== Protein content of cultured human adult fibroblasts measured by SILAC (1 to 245 of 2452) ==

Human adult fibroblasts were grown for several passages in medium containing heavy-isotope lysine, lysed and mixed with an equal amount of unlabelled human embryonic stem cell lysate. The heavy signal therefore reports proteins made by the fibroblasts, estimated from lysine-containing peptides.

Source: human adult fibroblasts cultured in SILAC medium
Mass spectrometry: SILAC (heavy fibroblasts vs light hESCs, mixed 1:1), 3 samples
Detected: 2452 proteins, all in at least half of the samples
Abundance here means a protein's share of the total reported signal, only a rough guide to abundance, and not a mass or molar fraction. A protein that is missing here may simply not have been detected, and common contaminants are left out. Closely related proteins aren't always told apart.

1. VIM – Vimentin: 230000 ppm
2. ACTG1 – Actin, cytoplasmic 2: 58000 ppm
3. MYH9 – Myosin-9: 17000 ppm
4. FLNA – Filamin-A: 16000 ppm
5. AHNAK – Neuroblast differentiation-associated protein AHNAK: 14000 ppm
6. ANXA2/ANXA2P2 – Annexin A2: 12000 ppm
7. H4C1 – Histone H4: 11000 ppm
8. ACTBL2 – Beta-actin-like protein 2: 11000 ppm, detected in 2 of 3
9. EEF1A1 – Elongation factor 1-alpha 1: 9900 ppm
10. LMNA – Prelamin-A/C: 9500 ppm
11. H2AC18/H2AC20 – Histone H2A type 2-A: 9400 ppm
12. ACTN4 – Alpha-actinin-4: 9300 ppm
13. FLNC – Filamin-C: 9200 ppm
14. HSP90B1 – Endoplasmin: 9000 ppm
15. GAPDH – Glyceraldehyde-3-phosphate dehydrogenase: 8900 ppm
16. H2BC26/H2BC21/H2BC3/… – Histone H2B type 3-B: 8500 ppm
17. H3C1/H3-4 – Histone H3.1: 8500 ppm
18. CALR – Calreticulin: 8000 ppm
19. HSPA5 – Endoplasmic reticulum chaperone BiP: 7100 ppm
20. P4HB – Protein disulfide-isomerase: 7100 ppm
21. PLEC – Plectin: 6800 ppm
22. TUBA1B – Tubulin alpha-1B chain: 6600 ppm
23. FN1 – Fibronectin: 6600 ppm
24. ACTN1 – Alpha-actinin-1: 5800 ppm
25. CSE1L – Exportin-2: 5800 ppm
26. FLNB – Filamin-B: 5700 ppm
27. CLTC – Clathrin heavy chain 1: 5300 ppm
28. TUBB4B – Tubulin beta-4B chain: 5200 ppm
29. PDIA3 – Protein disulfide-isomerase A3: 5100 ppm
30. PKM – Pyruvate kinase PKM: 5100 ppm
31. SERPINH1 – Serpin H1: 5100 ppm
32. ENO1 – Alpha-enolase: 5100 ppm
33. LDHA – L-lactate dehydrogenase A chain: 4700 ppm
34. LGALS1 – Galectin-1: 4500 ppm
35. HNRNPA1 – Heterogeneous nuclear ribonucleoprotein A1: 4300 ppm
36. HSPA8 – Heat shock cognate 71 kDa protein: 4200 ppm
37. TLN1 – Talin-1: 4200 ppm
38. ACTB – Actin, cytoplasmic 1: 4000 ppm
39. HSP90AA1 – Heat shock protein HSP 90-alpha: 3700 ppm
40. CKAP4 – Cytoskeleton-associated protein 4: 3600 ppm
41. CANX – Calnexin: 3600 ppm
42. NCL – Nucleolin: 3300 ppm
43. HSPD1 – 60 kDa heat shock protein, mitochondrial: 3000 ppm
44. MYOF – Myoferlin: 2900 ppm
45. ITGB1 – Integrin beta-1: 2800 ppm
46. ATP5F1B – ATP synthase F(1) complex subunit beta, mitochondrial: 2600 ppm
47. HNRNPK – Heterogeneous nuclear ribonucleoprotein K: 2500 ppm
48. MAP1B – Microtubule-associated protein 1B: 2500 ppm
49. PPIB – Peptidyl-prolyl cis-trans isomerase B: 2400 ppm
50. HNRNPU – Heterogeneous nuclear ribonucleoprotein U: 2400 ppm
51. HNRNPA2B1 – Heterogeneous nuclear ribonucleoproteins A2/B1: 2400 ppm
52. CALU – Calumenin: 2300 ppm
53. SPTAN1 – Spectrin alpha chain, non-erythrocytic 1: 2300 ppm
54. VCP – Transitional endoplasmic reticulum ATPase: 2300 ppm
55. RPLP0 – Large ribosomal subunit protein uL10: 2200 ppm
56. TPM1 – Tropomyosin alpha-1 chain: 2200 ppm
57. RTN4 – Reticulon-4: 2200 ppm
58. EEF2 – Elongation factor 2: 2100 ppm
59. SPTBN1 – Spectrin beta chain, non-erythrocytic 1: 2100 ppm
60. VDAC1 – Non-selective voltage-gated ion channel VDAC1: 2100 ppm
61. RPN2 – Dolichyl-diphosphooligosaccharide--protein glycosyltransferase subunit 2: 2000 ppm
62. RACK1 – Small ribosomal subunit protein RACK1: 2000 ppm
63. PTBP1 – Polypyrimidine tract-binding protein 1: 2000 ppm
64. MDH2 – Malate dehydrogenase, mitochondrial: 1900 ppm
65. CALM3/CALM2/CALM1 – Calmodulin-3: 1900 ppm
66. CALD1 – Caldesmon: 1900 ppm
67. COL6A3 – Collagen alpha-3(VI) chain: 1800 ppm
68. RPL4 – Large ribosomal subunit protein uL4: 1700 ppm
69. MSN – Moesin: 1700 ppm
70. ANXA1 – Annexin A1: 1700 ppm
71. MYL6 – Myosin light polypeptide 6: 1700 ppm
72. XRCC5 – X-ray repair cross-complementing protein 5: 1600 ppm
73. PPIA – Peptidyl-prolyl cis-trans isomerase A: 1600 ppm
74. HNRNPA3 – Heterogeneous nuclear ribonucleoprotein A3: 1600 ppm
75. EEF1G – Elongation factor 1-gamma: 1600 ppm
76. WDR1 – WD repeat-containing protein 1: 1600 ppm
77. CYB5R3 – NADH-cytochrome b5 reductase 3: 1600 ppm
78. DYNC1H1 – Cytoplasmic dynein 1 heavy chain 1: 1600 ppm
79. PDIA4 – Protein disulfide-isomerase A4: 1600 ppm
80. IQGAP1 – Ras GTPase-activating-like protein IQGAP1: 1600 ppm
81. HNRNPC – Heterogeneous nuclear ribonucleoproteins C1/C2: 1600 ppm
82. TKT – Transketolase: 1600 ppm
83. YWHAE – 14-3-3 protein epsilon: 1600 ppm
84. CFL1 – Cofilin-1: 1500 ppm
85. RPLP1 – Large ribosomal subunit protein P1: 1500 ppm
86. PRKDC – DNA-dependent protein kinase catalytic subunit: 1500 ppm
87. CAP1 – Adenylyl cyclase-associated protein 1: 1500 ppm
88. LRRC59 – Leucine-rich repeat-containing protein 59: 1500 ppm
89. HNRNPL – Heterogeneous nuclear ribonucleoprotein L: 1500 ppm
90. HSP90AB1 – Heat shock protein HSP 90-beta: 1500 ppm
91. XRCC6 – X-ray repair cross-complementing protein 6: 1500 ppm
92. RPN1 – Dolichyl-diphosphooligosaccharide--protein glycosyltransferase subunit 1: 1500 ppm
93. NPM1 – Nucleophosmin: 1500 ppm
94. RPS27A – Ubiquitin-ribosomal protein eS31 fusion protein: 1400 ppm
95. SYNCRIP – Heterogeneous nuclear ribonucleoprotein Q: 1400 ppm
96. MACROH2A1 – Core histone macro-H2A.1: 1300 ppm
97. RPL10A – Large ribosomal subunit protein uL1: 1300 ppm
98. HNRNPD – Heterogeneous nuclear ribonucleoprotein D0: 1300 ppm
99. RPSA – Small ribosomal subunit protein uS2: 1300 ppm
100. VDAC2 – Non-selective voltage-gated ion channel VDAC2: 1300 ppm
101. H2BC13/H2BC14 – Histone H2B type 1-L: 1300 ppm
102. TPM2 – Tropomyosin beta chain: 1300 ppm
103. RAB1B – Ras-related protein Rab-1B: 1300 ppm
104. NT5E – 5'-nucleotidase: 1300 ppm
105. TPI1 – Triosephosphate isomerase: 1300 ppm
106. TPM4 – Tropomyosin alpha-4 chain: 1200 ppm
107. CTNNA1 – Catenin alpha-1: 1200 ppm
108. ANXA6 – Annexin A6: 1200 ppm
109. AP2B1 – AP-2 complex subunit beta: 1200 ppm
110. TUBB – Tubulin beta chain: 1200 ppm
111. SLC25A6 – ADP/ATP translocase 3: 1200 ppm
112. GNB1 – Guanine nucleotide-binding protein G(I)/G(S)/G(T) subunit beta-1: 1200 ppm
113. ATP5F1A – ATP synthase F(1) complex subunit alpha, mitochondrial: 1200 ppm
114. PRDX1 – Peroxiredoxin-1: 1200 ppm
115. GANAB – Neutral alpha-glucosidase AB: 1200 ppm
116. ALDOA – Fructose-bisphosphate aldolase A: 1200 ppm
117. ATP2A2 – Sarcoplasmic/endoplasmic reticulum calcium ATPase 2: 1200 ppm
118. PFN1 – Profilin-1: 1100 ppm
119. ANXA5 – Annexin A5: 1100 ppm
120. PDIA6 – Protein disulfide-isomerase A6: 1100 ppm
121. RPS2 – Small ribosomal subunit protein uS5: 1100 ppm
122. TAGLN – Transgelin: 1100 ppm
123. H1-2 – Histone H1.2: 1100 ppm
124. VCL – Vinculin: 1100 ppm
125. RPL7A – Large ribosomal subunit protein eL8: 1100 ppm
126. RPL7 – Large ribosomal subunit protein uL30: 1100 ppm
127. RPL3 – Large ribosomal subunit protein uL3: 1100 ppm
128. RPLP2 – Large ribosomal subunit protein P2: 1100 ppm
129. ANPEP – Aminopeptidase N: 1000 ppm
130. CD81 – CD81 antigen: 1000 ppm
131. DDOST – Dolichyl-diphosphooligosaccharide--protein glycosyltransferase 48 kDa subunit: 1000 ppm
132. TAGLN2 – Transgelin-2: 1000 ppm
133. RPS12 – Small ribosomal subunit protein eS12: 1000 ppm
134. YWHAZ – 14-3-3 protein zeta/delta: 1000 ppm
135. TXNDC5 – Thioredoxin domain-containing protein 5: 1000 ppm
136. CAVIN1 – Caveolae-associated protein 1: 980 ppm
137. ATL3 – Atlastin GTPase 3: 970 ppm
138. PABPC1 – Polyadenylate-binding protein 1: 950 ppm
139. EIF4A1 – Eukaryotic initiation factor 4A-I: 940 ppm
140. LMO7 – LIM domain only protein 7: 930 ppm
141. SND1 – Staphylococcal nuclease domain-containing protein 1: 920 ppm
142. HNRNPM – Heterogeneous nuclear ribonucleoprotein M: 900 ppm
143. RRBP1 – Ribosome-binding protein 1: 870 ppm
144. YWHAQ – 14-3-3 protein theta: 860 ppm
145. DHX9 – ATP-dependent RNA helicase A: 850 ppm
146. MATR3 – Matrin-3: 840 ppm
147. SFPQ – Splicing factor, proline- and glutamine-rich: 830 ppm
148. H1-5 – Histone H1.5: 820 ppm
149. LMNB1 – Lamin-B1: 820 ppm
150. MYL12A/MYL12B – Myosin regulatory light chain 12A: 810 ppm
151. RPS7 – Small ribosomal subunit protein eS7: 810 ppm
152. COL1A1 – Collagen alpha-1(I) chain: 790 ppm
153. IPO5 – Importin-5: 790 ppm
154. GOT2 – Aspartate aminotransferase, mitochondrial: 780 ppm
155. HNRNPR – Heterogeneous nuclear ribonucleoprotein R: 760 ppm
156. HNRNPH1 – Heterogeneous nuclear ribonucleoprotein H: 740 ppm
157. AP2A1 – AP-2 complex subunit alpha-1: 730 ppm
158. LRPPRC – Leucine-rich PPR motif-containing protein, mitochondrial: 730 ppm
159. RPS13 – Small ribosomal subunit protein uS15: 730 ppm
160. B3KN06 – Coronin: 730 ppm
161. RPS3 – Small ribosomal subunit protein uS3: 730 ppm
162. ALCAM – CD166 antigen: 720 ppm
163. DDX39B – Spliceosome RNA helicase DDX39B: 720 ppm
164. RPL6 – Large ribosomal subunit protein eL6: 720 ppm
165. TPM3 – Tropomyosin alpha-3 chain: 710 ppm
166. PGK1 – Phosphoglycerate kinase 1: 700 ppm
167. UBA1 – Ubiquitin-like modifier-activating enzyme 1: 700 ppm
168. ACADVL – Very long-chain specific acyl-CoA dehydrogenase, mitochondrial: 700 ppm
169. HNRNPAB – Heterogeneous nuclear ribonucleoprotein A/B: 700 ppm
170. RPS11 – Small ribosomal subunit protein uS17: 700 ppm
171. PCBP1 – Poly(rC)-binding protein 1: 700 ppm
172. PGAM1 – Phosphoglycerate mutase 1: 690 ppm
173. RHOA – Transforming protein RhoA: 690 ppm
174. HDLBP – Vigilin: 680 ppm
175. STOM – Stomatin: 670 ppm
176. GNAI2 – Guanine nucleotide-binding protein G(i) subunit alpha-2: 660 ppm
177. MVP – Major vault protein: 660 ppm
178. PPP1CA – Serine/threonine-protein phosphatase PP1-alpha catalytic subunit: 650 ppm
179. RPL5 – Large ribosomal subunit protein uL18: 650 ppm
180. COPA – Coatomer subunit alpha: 650 ppm
181. TUBB8 – Tubulin beta-8 chain: 640 ppm
182. ASPH – Aspartyl/asparaginyl beta-hydroxylase: 640 ppm
183. ATP1A1 – Sodium/potassium-transporting ATPase subunit alpha-1: 630 ppm
184. EIF5A/EIF5AL1 – Eukaryotic translation initiation factor 5A-1: 630 ppm
185. RPS4X – Small ribosomal subunit protein eS4, X isoform: 630 ppm
186. MYO1C – Unconventional myosin-Ic: 630 ppm
187. RPS19 – Small ribosomal subunit protein eS19: 620 ppm
188. CCT3 – T-complex protein 1 subunit gamma: 620 ppm
189. MAP4 – Microtubule-associated protein 4: 620 ppm
190. GLUD1 – Glutamate dehydrogenase 1, mitochondrial: 620 ppm
191. RPS3A – Small ribosomal subunit protein eS1: 620 ppm
192. TXNRD1 – Thioredoxin reductase 1, cytoplasmic: 610 ppm
193. RAB2A – Ras-related protein Rab-2A: 610 ppm
194. ILF2 – Interleukin enhancer-binding factor 2: 610 ppm
195. HSPA1B/HSPA1A – Heat shock 70 kDa protein 1B: 610 ppm
196. PHB1 – Prohibitin 1: 610 ppm
197. HADHA – Trifunctional enzyme subunit alpha, mitochondrial: 600 ppm
198. UGDH – UDP-glucose 6-dehydrogenase: 600 ppm
199. S100A6 – Protein S100-A6: 600 ppm
200. CCT2 – T-complex protein 1 subunit beta: 600 ppm
201. PARP1 – Poly [ADP-ribose] polymerase 1: 600 ppm
202. ILF3 – Interleukin enhancer-binding factor 3: 600 ppm
203. RAP1B/RAP1BL – Ras-related protein Rap-1b: 590 ppm
204. RPL11 – Large ribosomal subunit protein uL5: 590 ppm
205. RPS8 – Small ribosomal subunit protein eS8: 590 ppm
206. P4HA1 – Prolyl 4-hydroxylase subunit alpha-1: 590 ppm
207. P4HA2 – Prolyl 4-hydroxylase subunit alpha-2: 580 ppm
208. PA2G4 – Proliferation-associated protein 2G4: 580 ppm
209. PLS3 – Plastin-3: 570 ppm
210. RAN – GTP-binding nuclear protein Ran: 560 ppm
211. IDH2 – Isocitrate dehydrogenase [NADP], mitochondrial: 560 ppm
212. RPL17 – Large ribosomal subunit protein uL22: 560 ppm
213. RPS16 – Small ribosomal subunit protein uS9: 560 ppm
214. VAT1 – Synaptic vesicle membrane protein VAT-1 homolog: 560 ppm
215. RPL21 – Large ribosomal subunit protein eL21: 560 ppm
216. CCT4 – T-complex protein 1 subunit delta: 560 ppm
217. FKBP10 – Peptidyl-prolyl cis-trans isomerase FKBP10: 560 ppm
218. HSPA9 – Stress-70 protein, mitochondrial: 550 ppm
219. CTSB – Cathepsin B: 550 ppm
220. UGGT1 – UDP-glucose:glycoprotein glucosyltransferase 1: 550 ppm
221. SLC25A3 – Solute carrier family 25 member 3: 550 ppm
222. SEC61A1 – Protein transport protein Sec61 subunit alpha isoform 1: 540 ppm
223. ATP2B4 – Plasma membrane calcium-transporting ATPase 4: 540 ppm
224. TRIM28 – Transcription intermediary factor 1-beta: 540 ppm
225. CAV1 – Caveolin-1: 540 ppm
226. CCT6A – T-complex protein 1 subunit zeta: 540 ppm
227. RPL18 – Large ribosomal subunit protein eL18: 540 ppm
228. RPS5 – Small ribosomal subunit protein uS7: 530 ppm
229. HMGB1 – High mobility group protein B1: 530 ppm
230. RBMS2 – RNA-binding motif, single-stranded-interacting protein 2: 530 ppm, detected in 2 of 3
231. EHD2 – EH domain-containing protein 2: 530 ppm
232. TCP1 – T-complex protein 1 subunit alpha: 530 ppm
233. PLOD1 – Procollagen-lysine,2-oxoglutarate 5-dioxygenase 1: 520 ppm
234. RCN1 – Reticulocalbin-1: 520 ppm
235. ACTR3 – Actin-related protein 3: 520 ppm
236. TUFM – Elongation factor Tu, mitochondrial: 520 ppm
237. CLIC4 – Chloride intracellular channel protein 4: 520 ppm
238. CCT7 – T-complex protein 1 subunit eta: 510 ppm
239. COL6A1 – Collagen alpha-1(VI) chain: 510 ppm
240. RPL24 – Large ribosomal subunit protein eL24: 510 ppm
241. EEF1D – Elongation factor 1-delta: 510 ppm
242. KPNB1 – Importin subunit beta-1: 510 ppm
243. PRKCSH – Glucosidase 2 subunit beta: 510 ppm
244. HSPB1 – Heat shock protein beta-1: 500 ppm
245. RPL15 – Large ribosomal subunit protein eL15: 500 ppm

The values are each protein's percentage share of the total fibroblast signal, not absolute amounts. Vimentin dominates, followed by actin, non-muscle myosin, filamins, AHNAK, lamin A/C, plectin and fibronectin, a cytoskeletal and extracellular-matrix profile typical of mesenchymal cells. The collagen chaperone SERPINH1 and ER folding enzymes (P4HB, PDIA3, calreticulin) are consistent with a secretory, collagen-producing cell.